Thyroxine

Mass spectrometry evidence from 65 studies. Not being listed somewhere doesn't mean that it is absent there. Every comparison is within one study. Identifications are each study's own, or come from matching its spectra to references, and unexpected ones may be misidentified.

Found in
  blood plasma (Homo sapiens): 22 studies
  blood serum (Homo sapiens): 14 studies
  blood serum (Mus musculus): 7 studies
  blood plasma (Mus musculus): 6 studies
  left ventricle (Homo sapiens): 3 studies
  blood plasma (Rattus norvegicus): 3 studies
  blood (Homo sapiens): 2 studies
  right ventricle (Homo sapiens): 2 studies
  blood plasma (Capra hircus): 1 study
  pancreas (Homo sapiens): 1 study
  pancreatic cyst fluid (Homo sapiens): 1 study
  BeWo cells (Homo sapiens): 1 study
  blood serum (Homo sapiens with Plasmodium falciparum): 1 study
  thyroid (Homo sapiens): 1 study
  right atrium (Homo sapiens): 1 study
  liver (Macaca fascicularis): 1 study
  blood serum (Macaca fascicularis): 1 study
  hepatic portal vein serum (Macaca fascicularis): 1 study
  hypothalamus (Mus musculus): 1 study
  nucleus accumbens (Mus musculus): 1 study
  blood serum (Mus musculus with Anaerostipes sp.): 1 study
  blood serum (Mus musculus with Citrobacter portucalensis): 1 study
  blood plasma (Mus musculus with Plasmodium chabaudi): 1 study
  hypothalamus neurons (Mus musculus): 1 study
  heart (Mus musculus): 1 study
  liver (Mus musculus): 1 study
  kidney (Rattus norvegicus): 1 study
  liver (Rattus norvegicus): 1 study

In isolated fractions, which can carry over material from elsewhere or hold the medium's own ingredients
  BeWo cells, culture medium (Homo sapiens): 1 study
  HT-29 cells, culture medium (Homo sapiens): 1 study
  Caco-2 cells, culture medium (Homo sapiens): 1 study

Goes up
  serum of adult male C57BL/6J mice | antibiotic cocktail vs normal drinking water, both exposed to air | 1.6x (n=7)
  left ventricular myocardium of human hearts | ischemic cardiomyopathy vs donor, females | 2.3x (n=5)
  left ventricular myocardium of human hearts | dilated cardiomyopathy vs donor, females | 1.8x (n=5)
  left ventricular myocardium of human hearts | ischemic cardiomyopathy vs donor, males | 1.9x (n=7)

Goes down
  plasma of 129S6/SvEvTac mice from Taconic Farms | high-fat diet with placebo vs chow diet | 1.7x (n=4)
  serum of adult male C57BL/6J mice | ozone vs air exposure, both on normal drinking water | 1.5x (n=8)